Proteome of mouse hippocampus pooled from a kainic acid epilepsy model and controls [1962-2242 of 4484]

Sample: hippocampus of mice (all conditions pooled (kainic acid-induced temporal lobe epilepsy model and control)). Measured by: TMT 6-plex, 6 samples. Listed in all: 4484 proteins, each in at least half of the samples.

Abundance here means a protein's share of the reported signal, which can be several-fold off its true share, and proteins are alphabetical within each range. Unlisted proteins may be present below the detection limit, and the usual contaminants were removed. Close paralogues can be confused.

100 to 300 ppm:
Abhd10; Abhd16a; Acot1; Acsf3; Actr10; Ahcyl2; Ahsg; Aip; Ak5; Aldh3a2; Amer2; Ampd3; Anln; Apod; Apool; Araf; Arf6; Arih1; Atg2b.
Atox1; Atp6ap1; Avl9; Bpgm; Brk1; C1qb; Cacna2d2; Calcoco1; Cbx5; Cdc42bpa; Cdk5r2; Chmp3; Chmp5; Cisd3; Clvs1; Cntfr; Cops5; Coro7; Cpne2.
Cpt1a; Cryzl2; Ctnna1; Cyb5a; Cyria; Dbt; Ddc; Ddx6; Dgke; Diaph2; Drg2; Eef1d; Ehd4; Eif3d; Eif3i; Eif6; Elp2; Epn2; Exoc1.
Extl2; Faf2; Fau; Fdxr; Fth1; Fto; Gabarapl2; Gfra2; Glrx5; Gltp; Gnpda2; Grin2a; Grn; Gsk3a; H2az2/H2az1; Hapln4; Hectd1; Hist2h2aa1/H2ac20/H2aj; Hmgn2.
Hp1bp3; Hsd17b4; Hsd17b8; Hsdl1; Idi1; Irgq; Itih4; Katnal1; Kgd4; Khdrbs3; Larp1; Lgals1; Lmbrd2; Luc7l2; Macrod1; Map6d1; Mat2b; Mms19; Mrps27.
Mtx2; Myl1; Myo1b; Naga; Nampt; Naxe; Nck1; Ncln; Ndrg3; Ndufaf1; Ndufb4; Ndufc2; Nedd8; Nisch; Nolc1; Nrdc; Nt5c3a; Ntng1; Nudt2.
Omp; Osbpl8; Pacsin3; Pbdc1; Pcbp2; Pcbp3; Pcsk1n; Pepd; Pgam5; Pgap1; Phka1; Pick1; Pitpnc1; Plch2; Pld3; Plscr3; Pmm1; Pnkd; Pnpt1.
Ppfia2; Ppm1e; Ppm1f; Prdx3; Preb; Prrc2c; Psmb1; Psph; Pten; Ptpn5; Pycr2; Rab3b; Rabgef1; Ranbp3; Rasa3; Rasgrf1; Rbm39; Rbm8a; Rcc1.
Rcn1; Reep5; Rnf214; Rock1; Rpl19; Rpl22; Rpl23a; Rpl27a; Rpl32; Rpl7a; Rplp2; Rps6ka2; Sart3; Scfd1; Scn3a; Sdf2; Sec11c; Sec61b; Set.
Sh3gl3; Shfl; Sik3; Sipa1l1; Skic8; Slc20a2; Slc4a1; Slc6a9; Smu1; Snx30; Spag9; Specc1; Srm; Srsf3; Sst; Stk32c; Strn; Stub1; Stx6.
Stxbp6; Syn3; Syngr3; Tacc1; Tenm4; Thnsl1; Thyn1; Timm8b; Tiprl; Tpd52; Tra2b; Trappc6b; Trim9; Tsnax; Uba3; Ubash3b; Ube2k; Ubqln2; Vps35l.
Vti1b; Washc5; Wasl; Wdr82; Zbtb8os.

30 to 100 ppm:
Abraxas2; Ago2; Apip; Asns; Aspscr1; Bclaf1; Blvrb; Capn5; Cbx3; Ccsap; Cd151; Clptm1; Dcun1d1; Dtna; Efnb2; Elmod1; Golga7; Grhpr; Hdac11; Hecw2; Hip1.
Hnrnpdl; Ica1; Ilk; Iqgap1; Jup; Lamp2; Macroh2a1; Man2c1; Mapre1; Mbd3; Mcu; Mix23; Ndufa3; Ndufa5; Nedd4; Nit1; Nrn1; Pak5; Pank4; Pex5l; Ppp6c.
Psmd4; Rab12; Rab24; Rab6b; Rbbp9; Rps6ka1; Sacs; Sars2; Sccpdh; Sh3kbp1; Slc22a23; Slc27a1; Slc30a3; Smad4; Src; Timm29; Timm50; Tmsb10; Trappc9; Triap1; Txndc12.
Ube3c; Usp4; Usp47; Vps18.